Title: Homo sapiens DUSP3, Dual specificity protein phosphatase 3 (entries 1 to 283 of 850)

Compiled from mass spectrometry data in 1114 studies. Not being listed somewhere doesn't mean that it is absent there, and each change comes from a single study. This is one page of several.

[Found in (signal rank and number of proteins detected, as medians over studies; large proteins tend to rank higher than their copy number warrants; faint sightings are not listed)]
- femoral artery [rank 210 of 3600 (1 study)]
- microglia [rank 420 of 7200 (1 study)]
- interventricular septum [rank 480 of 5400 (1 study)]
- placental villi [rank 380 of 3200 (1 study)]
- soleus muscle [rank 480 of 4700 (2 studies, 420 to 540)]
- platelets [rank 430 of 3100 (7 studies, 260 to 770)]
- left ventricle myocardium [rank 400 of 2700 (3 studies, 280 to 800)]
- left ventricle [rank 560 of 5000 (5 studies, 510 to 720)]
- cardiac microtissue [rank 460 of 3300 (1 study)]
- left atrium [rank 590 of 5300 (1 study)]
- blood platelets [rank 480 of 2600 (4 studies, 300 to 1600)]
- skeletal muscle [rank 450 of 2100 (17 studies, middle half 400 to 570)]
- heart left ventricle [rank 550 of 3100 (5 studies, 460 to 1500)]
- right ventricle myocardium [rank 510 of 2600 (1 study)]
- temporal cortex [rank 710 of 4800 (2 studies, 670 to 750)]
- type 2 skeletal muscle fibers [rank 450 of 1900 (1 study)]
- iPSC-derived dopaminergic neurons [rank 1000 of 8800 (1 study)]
- macrophages [rank 680 of 3900 (1 study)]
- frontal cortex [rank 680 of 3700 (5 studies, 460 to 1200)]
- right atrium [rank 810 of 5200 (2 studies, 660 to 970)]
- gingival fibroblasts (Homo sapiens with Human alphaherpesvirus 1) [rank 820 of 5200 (1 study)]
- parietal cortex [rank 690 of 3700 (1 study)]
- telencephalic organoids [rank 880 of 5900 (1 study)]
- iPSC-derived macrophages [rank 780 of 4500 (4 studies, 600 to 910)]
- anus [rank 590 of 2600 (1 study)]
- heart [rank 620 of 2800 (5 studies, 350 to 1000)]
- seminal vesicle [rank 510 of 1800 (1 study)]
- hippocampal graft (Homo sapiens with Mus musculus) [rank 1000 of 7600 (1 study)]
- infrarenal aorta [rank 590 of 2300 (1 study)]
- neurons [rank 930 of 5800 (1 study)]
- UMRC-2 cells [rank 620 of 2400 (1 study)]
- type 1 skeletal muscle fibers [rank 550 of 1900 (1 study)]
- colon submucosa/wall [rank 690 of 3000 (1 study)]
- carotid artery [rank 600 of 2200 (1 study)]
- double-positive cells [rank 980 of 5800 (1 study)]
- occipital cortex [rank 810 of 3800 (1 study)]
- temporal lobe [rank 810 of 3800 (1 study)]
- myocardium [rank 700 of 2800 (1 study)]
- mobilized peripheral blood CD34+ cells [rank 1200 of 8300 (1 study)]
- thoracic aorta [rank 1100 of 6800 (1 study)]
- kidney tubules [rank 960 of 5000 (1 study)]
- MNT-1 cells [rank 1000 of 5800 (2 studies, 610 to 1500)]
- pancreatic ductal adenocarcinoma xenograft (Homo sapiens with Mus musculus) [rank 720 of 2800 (1 study)]
- HEK293A cells [rank 910 of 4400 (1 study)]
- leukemic stem/progenitor cells [rank 1200 of 7800 (1 study)]
- SNU-387 cells [rank 1100 of 6300 (2 studies, 720 to 1500)]
- BLM cells [rank 1200 of 7700 (1 study)]
- skeletal muscle fibers [rank 680 of 2300 (6 studies, 430 to 1100)]
- RCC4 cells [rank 1100 of 6300 (1 study)]
- motor cortex [rank 780 of 3000 (1 study)]
- medulla oblongata [rank 770 of 2900 (1 study)]
- MDA-MB-415 cells [rank 910 of 4000 (1 study)]
- HCC1937 cells [rank 920 of 4100 (1 study)]
- prostate [rank 730 of 2500 (3 studies, 560 to 2000)]
- monocyte-derived macrophages [rank 960 of 4300 (9 studies, middle half 840 to 1300)]
- skin organoid epidermis [rank 1200 of 7100 (1 study)]
- mature monocyte-derived dendritic cells [rank 910 of 3800 (1 study)]
- brain [rank 1000 of 4700 (5 studies, 540 to 2000)]
- urinary bladder [rank 1000 of 4600 (1 study)]
- germinal vesicle oocytes [rank 1200 of 6000 (1 study)]
- entorhinal cortex [rank 1000 of 4800 (1 study)]
- induced neurons [rank 1200 of 5900 (5 studies, 840 to 4500)]
- SK-MEL-147 cells [rank 1400 of 8000 (1 study)]
- pancreatic tumor stroma [rank 660 of 1900 (1 study)]
- lentoid bodies [rank 1400 of 8700 (1 study)]
- white matter [rank 850 of 3100 (4 studies, 700 to 980)]
- brainstem [rank 970 of 4000 (1 study)]
- hippocampus [rank 980 of 4100 (4 studies, 840 to 1700)]
- jejunal enterocytes [rank 1200 of 6200 (1 study)]
- hepatocyte-like cells [rank 890 of 3300 (1 study)]
- middle temporal gyrus [rank 890 of 3200 (1 study)]
- 2-cell embryo [rank 1200 of 6100 (1 study)]
- intrahepatic cholangiocarcinoma cell lines [rank 810 of 2700 (1 study)]
- appendix [rank 710 of 2000 (1 study)]
- mature monocyte-derived dendritic cells (Homo sapiens with human herpesvirus 1) [rank 970 of 3800 (1 study)]
- sensorimotor cortex [rank 900 of 3200 (1 study)]
- monocyte-derived mature dendritic cells (Homo sapiens with Human alphaherpesvirus 1) [rank 990 of 3900 (1 study)]
- substantia nigra [rank 1100 of 4800 (3 studies)]
- left atrial appendage [rank 750 of 2200 (1 study)]
- MV4-11 cells [rank 1300 of 6300 (6 studies, 780 to 2000)]
- OMM2.5 cells [rank 930 of 3400 (1 study)]
- HUVEC-CS cells [rank 1200 of 5900 (1 study)]
- bone marrow leukemic blasts [rank 750 of 2200 (1 study)]
- HCA2 fibroblasts [rank 720 of 2000 (1 study)]
- iPSC-derived midbrain dopaminergic neurons [rank 1300 of 6800 (2 studies, 1000 to 1700)]
- stem cell-derived islets [rank 1100 of 4700 (1 study)]
- cardiac organoids [rank 1200 of 5200 (2 studies, 910 to 1500)]
- mature monocyte-derived dendritic cells (Homo sapiens with human herpesvirus 2) [rank 1000 of 3800 (1 study)]
- hepatic progenitor cells [rank 950 of 3400 (1 study)]
- EA.hy926 cells [rank 1500 of 7900 (2 studies, 1100 to 1800)]
- melanoma [rank 1400 of 7300 (3 studies, 1200 to 2900)]
- A549-ACE2 cells (Homo sapiens with Severe acute respiratory syndrome-related coronavirus) [rank 1300 of 5700 (1 study)]
- ABC-1 cells [rank 960 of 3300 (1 study)]
- HMC3 cells [rank 1500 of 8100 (2 studies, 1300 to 1700)]
- right atrial appendage [rank 1000 of 3900 (1 study)]
- coronary artery [rank 500 of 880 (1 study)]
- cholangiocytes [rank 1500 of 7500 (1 study)]
- SK-MEL-2 cells [rank 1400 of 6600 (1 study)]
- A549 cells (Homo sapiens with Influenza A virus) [rank 1400 of 7100 (4 studies, 970 to 5500)]
- T24 cells [rank 1300 of 5700 (3 studies, 990 to 1500)]
- muscle-tendon tissue [rank 930 of 3000 (1 study)]
- monocyte-derived mature dendritic cells [rank 1100 of 3900 (1 study)]
- pancreatic cancer cells [rank 1400 of 7000 (2 studies, 1200 to 1700)]
- glomeruli [rank 1100 of 3800 (2 studies, 930 to 1200)]
- monocyte-derived mature dendritic cells (Homo sapiens with Human alphaherpesvirus 2) [rank 1100 of 3900 (1 study)]
- QBI-293 cells [rank 1400 of 7000 (1 study)]
- RERF-LC-KJ cells [rank 980 of 3300 (1 study)]
- IGROV1 cells [rank 1200 of 5200 (1 study)]
- liver metastasis [rank 1500 of 7000 (1 study)]
- pancreatic tumor [rank 1200 of 5100 (4 studies, 1100 to 1600)]
- retina [rank 1100 of 4100 (2 studies, 910 to 1300)]
- U-87 MG cells [rank 1500 of 7400 (3 studies, 1200 to 1600)]
- myoblasts [rank 1000 of 3400 (1 study)]
- WM239A cells [rank 1500 of 7200 (1 study)]
- melanoma tumor [rank 930 of 2700 (1 study)]
- EBC-1 cells [rank 1300 of 5000 (2 studies)]
- podocytes [rank 930 of 2700 (2 studies, 810 to 1100)]
- HK-2 cells (Homo sapiens with Severe acute respiratory syndrome coronavirus 2) [rank 1200 of 4300 (1 study)]
- myoblasts (Homo sapiens with Zika virus) [rank 1000 of 3300 (1 study)]
- IMR-90 cells [rank 1600 of 7500 (1 study)]
- amygdala [rank 750 of 1700 (1 study)]
- PSN1 cells [rank 1700 of 8900 (1 study)]
- peripheral blood leukocytes [rank 1200 of 4100 (1 study)]
- HMEC-1 cells [rank 1100 of 3300 (1 study)]
- iPSC-derived microglia [rank 1300 of 4800 (4 studies, 650 to 1800)]
- OECM-1 cells [rank 1500 of 6700 (1 study)]
- MOLM-13 cells [rank 1400 of 5800 (3 studies, 720 to 2300)]
- medulloblastoma tumor [rank 1700 of 8300 (1 study)]
- jejunal enteroids [rank 1500 of 6700 (1 study)]
- low-grade serous ovarian carcinoma cell lines [rank 1400 of 5500 (1 study)]
- Caki-2 cells [rank 1100 of 3300 (1 study)]
- A549 cells (Homo sapiens with Severe acute respiratory syndrome coronavirus 2) [rank 1200 of 4100 (4 studies, 1000 to 1700)]
- bronchoalveolar lavage fluid [rank 800 of 1800 (3 studies, 540 to 1200)]
- cardiac endothelial cells [rank 1700 of 8400 (1 study)]
- iPSC-derived cardiomyocytes [rank 1300 of 4600 (8 studies, middle half 1000 to 2400)]
- U2OS cells [rank 1400 of 5400 (17 studies, middle half 1100 to 2100)]
- mitral valve [rank 1000 of 3000 (1 study)]
- primary hepatocytes [rank 1300 of 4900 (3 studies, 1100 to 1400)]
- cerebral cortex [rank 1400 of 5500 (5 studies, 760 to 1800)]
- dental pulp stem cells [rank 1300 of 4400 (1 study)]
- paraganglioma [rank 1100 of 3500 (1 study)]
- RPTEC/TERT1 cells [rank 1100 of 3300 (2 studies, 1000 to 1200)]
- dermal fibroblasts [rank 1500 of 5700 (9 studies, middle half 1200 to 1900)]
- coronary artery endothelial cells [rank 1300 of 4700 (3 studies, 930 to 2700)]
- glioblastoma tumor [rank 1100 of 3100 (1 study)]
- liver [rank 1300 of 4700 (20 studies, middle half 1100 to 1700)]
- lung microvascular endothelial cells [rank 1300 of 4600 (1 study)]
- jejunal mucosa [rank 1600 of 6400 (1 study)]
- teratoma [rank 1100 of 3400 (1 study)]
- pancreatic tumor epithelium [rank 1100 of 3200 (1 study)]
- nucleus pulposus [rank 560 of 830 (1 study)]
- prefrontal cortex [rank 790 of 1600 (3 studies, 780 to 2200)]
- kidney tubular epithelial cells [rank 1900 of 9200 (1 study)]
- cervical squamous cell carcinoma cells [rank 1600 of 6300 (1 study)]
- A1847 cells [rank 1300 of 4400 (1 study)]
- adipocytes [rank 1200 of 3700 (2 studies)]
- A549 cells (Homo sapiens with Influenza B virus) [rank 1500 of 5300 (1 study)]
- HGEK-16 gingival keratinocytes (Homo sapiens with Aggregatibacter aphrophilus) [rank 1200 of 3300 (1 study)]
- HFE145 cells [rank 980 of 2400 (1 study)]
- pancreatic neuroendocrine neoplasm [rank 1700 of 7000 (1 study)]
- SKOV3-IP1 cells [rank 1600 of 6300 (1 study)]
- blood outgrowth endothelial cells [rank 1800 of 8300 (1 study)]
- C3A cells [rank 1200 of 3400 (1 study)]
- carotid atherosclerotic plaque [rank 1100 of 3000 (2 studies, 610 to 1600)]
- WI-38 cells [rank 1000 of 2500 (1 study)]
- fibroblasts (Homo sapiens with human cytomegalovirus) [rank 1600 of 6600 (1 study)]
- Caco-2 cells (Homo sapiens with Severe acute respiratory syndrome coronavirus 2) [rank 1400 of 5100 (4 studies, 1100 to 1800)]
- BEAS-2B cells [rank 1400 of 5100 (2 studies, 1200 to 1700)]
- PC-3 cells [rank 1600 of 6400 (9 studies, middle half 1600 to 1700)]
- dentate gyrus [rank 1400 of 4900 (1 study)]
- neural progenitor cells [rank 1700 of 7300 (3 studies, 1100 to 2900)]
- bone marrow [rank 1300 of 3800 (2 studies, 840 to 1700)]
- EOL-1 cells [rank 1600 of 5900 (1 study)]
- synovial membrane [rank 1700 of 7000 (1 study)]
- circulating osteoprogenitor cells [rank 1100 of 2900 (1 study)]
- glioblastoma cells [rank 1600 of 6400 (5 studies, 1200 to 3300)]
- hTERT RPE-1 cells [rank 1700 of 7100 (3 studies, 1500 to 2900)]
- U251 cells [rank 1500 of 5400 (3 studies, 1400 to 3800)]
- Panc 10.05 cells [rank 1500 of 5500 (1 study)]
- skeletal muscle myotubes [rank 1200 of 3400 (2 studies, 900 to 1500)]
- MFM223 and MDA-MB-231 cells [rank 1700 of 6900 (1 study)]
- SUM159PT cells [rank 1500 of 5600 (5 studies, 1000 to 2300)]
- kidney cortex [rank 1400 of 4600 (2 studies, 1300 to 1500)]
- cerebral organoids [rank 1600 of 5700 (8 studies, middle half 1300 to 1900)]
- HGEK-16 gingival keratinocytes (Homo sapiens with Aggregatibacter actinomycetemcomitans) [rank 1200 of 3300 (1 study)]
- GAMG cells [rank 1800 of 7000 (2 studies, 1400 to 2100)]
- skin mast cells [rank 1100 of 2900 (1 study)]
- HepG2 cells [rank 1700 of 6400 (18 studies, middle half 1400 to 2100)]
- TIG-3 cells [rank 1700 of 6700 (1 study)]
- adipose tissue mast cells [rank 1100 of 3000 (1 study)]
- SK-OV-3 cells [rank 1200 of 3400 (6 studies, 540 to 1500)]
- Huh-7 Lunet cells [rank 1100 of 2700 (1 study)]
- trophectoderm stem cells [rank 1200 of 3000 (1 study)]
- HGEK-16 gingival keratinocytes (Homo sapiens with Aggregatibacter aphrophilus with Aggregatibacter actinomycetemcomitans) [rank 1200 of 3300 (1 study)]
- MO3.13 cells [rank 1200 of 3200 (1 study)]
- oral squamous cell carcinoma [rank 1400 of 4600 (1 study)]
- subcutaneous adipose tissue [rank 1200 of 3100 (4 studies, 330 to 1500)]
- HPAF-II cells [rank 950 of 1900 (1 study)]
- tear fluid [rank 1200 of 3100 (3 studies, 780 to 1700)]
- CA1 region of hippocampus [rank 1600 of 5300 (1 study)]
- kidney endothelial cells [rank 2000 of 8500 (1 study)]
- THP-1 macrophages [rank 1500 of 4800 (8 studies, middle half 1400 to 1700)]
- A549 cells [rank 1700 of 6300 (28 studies, middle half 1400 to 2300)]
- luminal progenitor cells [rank 1700 of 5800 (1 study)]
- hepatocytes [rank 1300 of 3400 (6 studies, 1100 to 2400)]
- brain organoids (Homo sapiens with Oropouche virus) [rank 1600 of 5200 (1 study)]
- premotor cortex [rank 1300 of 3700 (1 study)]
- Flp-In 293 cells [rank 1900 of 7700 (1 study)]
- VL-17A cells [rank 1700 of 6100 (1 study)]
- iPSC-derived neuronal cells [rank 1900 of 7600 (1 study)]
- Huh7 cells [rank 1900 of 7200 (11 studies, middle half 1500 to 3200)]
- endothelial colony forming cells [rank 2000 of 8300 (1 study)]
- liver endothelial cells [rank 2100 of 8400 (1 study)]
- retinal pigment epithelium [rank 1900 of 7100 (1 study)]
- aortic valve [rank 1400 of 3800 (1 study)]
- ACHN cells [rank 1300 of 3400 (1 study)]
- olfactory bulb [rank 1200 of 3000 (2 studies, 1200 to 1300)]
- cerebellum [rank 1400 of 3700 (4 studies, 970 to 1900)]
- Huh1 cells [rank 1700 of 5900 (2 studies, 1700 to 1800)]
- T47D cells [rank 1500 of 4300 (8 studies, middle half 1000 to 1700)]
- Patu-T cells [rank 1200 of 2800 (1 study)]
- lung [rank 1600 of 4700 (7 studies, 690 to 2400)]
- monocytes [rank 1200 of 3000 (3 studies, 940 to 1400)]
- HUVEC [rank 1800 of 6500 (5 studies, 1500 to 2200)]
- fibroblastic foci [rank 1000 of 2000 (2 studies, 840 to 1200)]
- iPSC-derived podocytes [rank 1300 of 3400 (1 study)]
- A431 cells [rank 1500 of 4400 (3 studies, 1000 to 1700)]
- UPMD2 cells [rank 1300 of 3200 (1 study)]
- peripheral blood mononuclear cells [rank 1800 of 6100 (4 studies, 480 to 3600)]
- olfactory neuroepithelial cells [rank 1200 of 2900 (1 study)]
- tumor interstitial fluid [rank 1100 of 2200 (1 study)]
- 1321N1 cells [rank 2400 of 11000 (1 study)]
- OE19 cells [rank 1300 of 3200 (1 study)]
- monocyte-derived dendritic cells [rank 1100 of 2100 (1 study)]
- HEK293 Flp-In cells [rank 2100 of 8400 (1 study)]
- JHOC-5 cells [rank 1900 of 6900 (2 studies, 770 to 3100)]
- H226 cells [rank 1300 of 3100 (1 study)]
- LX-2 cells [rank 2000 of 7300 (2 studies, 1600 to 2400)]
- granulosa cells [rank 1600 of 4600 (2 studies, 1400 to 1800)]
- HFF-1 cells [rank 1600 of 4700 (4 studies, 910 to 3300)]
- NCI-H1975 cells [rank 1700 of 5500 (2 studies, 1600 to 1900)]
- differentiated neural progenitor cells [rank 1800 of 5900 (1 study)]
- iPSC-derived myoblasts [rank 1800 of 5700 (1 study)]
- AGS cells [rank 1700 of 5300 (3 studies, 1600 to 1900)]
- adrenal gland [rank 1900 of 6300 (3 studies, 1200 to 2200)]
- pelvis bone marrow [rank 1800 of 5500 (1 study)]
- CD34+ hematopoietic stem/progenitor cells [rank 2000 of 7000 (1 study)]
- glioma stem cells [rank 2000 of 7000 (3 studies, 2000 to 2700)]
- KG-1a cells [rank 1800 of 6000 (1 study)]
- high-grade glioma [rank 1600 of 4600 (1 study)]
- intestinal organoid monolayers (Homo sapiens with microbial community) [rank 1900 of 6300 (1 study)]
- NCI-H2030 cells [rank 1800 of 5600 (2 studies, 1700 to 1900)]
- pancreatic duct-like organoids [rank 1700 of 5200 (2 studies, 1500 to 2000)]
- LGG275 astrocytoma cells [rank 1800 of 5300 (1 study)]
- 92-1 cells [rank 1300 of 2900 (1 study)]
- ECRF24 cells [rank 1400 of 3300 (1 study)]
- MDA-MB-231 cells [rank 1700 of 5000 (28 studies, middle half 1300 to 2600)]
- AML blasts [rank 1800 of 5800 (2 studies, 1400 to 2300)]
- internal thoracic artery endothelial cells [rank 1300 of 3000 (1 study)]
- NCI-H292 cells [rank 1900 of 6000 (1 study)]
- OVCAR-8 cells [rank 1900 of 6300 (2 studies, 1300 to 2600)]
- THP-1 cells [rank 1800 of 5100 (15 studies, middle half 1400 to 2300)]
- bronchial epithelial cells (Homo sapiens with Severe acute respiratory syndrome coronavirus 2) [rank 1800 of 5400 (1 study)]
- MD55A3 cells [rank 2200 of 7700 (1 study)]
- H4 neuroglioma cells [rank 1400 of 3500 (1 study)]
- SK-MEL-28 cells [rank 2600 of 11000 (1 study)]
- spleen [rank 1400 of 3200 (1 study)]
- SK-N-BE(2)-C cells [rank 1700 of 4700 (1 study)]
- kidney [rank 1300 of 2800 (6 studies, 1100 to 2000)]
- monocytes (Homo sapiens with Zika virus) [rank 1300 of 2800 (1 study)]
- KGN cells [rank 1600 of 4100 (3 studies, 1400 to 2800)]
- pancreatic stroma [rank 1800 of 5300 (1 study)]
- bronchial epithelial cells (Homo sapiens with Severe acute respiratory syndrome-related coronavirus) [rank 1800 of 5400 (1 study)]
- lung tumor [rank 1700 of 4700 (5 studies, 1400 to 2000)]
- Caco-2 cells [rank 1700 of 4900 (6 studies, 1100 to 2400)]
- A549-ACE2 cells (Homo sapiens with Severe acute respiratory syndrome coronavirus 2) [rank 1900 of 5700 (3 studies, 1300 to 3100)]
- perirhinal cortex [rank 1800 of 4900 (1 study)]
- Huh7 cells (Homo sapiens with SARS coronavirus) [rank 2000 of 6500 (1 study)]
- stem cell-derived cardiomyocyte aggregates [rank 1600 of 4000 (1 study)]
- HGEK-16 gingival keratinocytes [rank 1400 of 3100 (1 study)]
- prostate tumor orthograft (Homo sapiens with Mus musculus) [rank 1400 of 3000 (1 study)]
- SK-MEL-239 cells [rank 1700 of 4700 (1 study)]
- kidney tubulointerstitium [rank 2100 of 6800 (1 study)]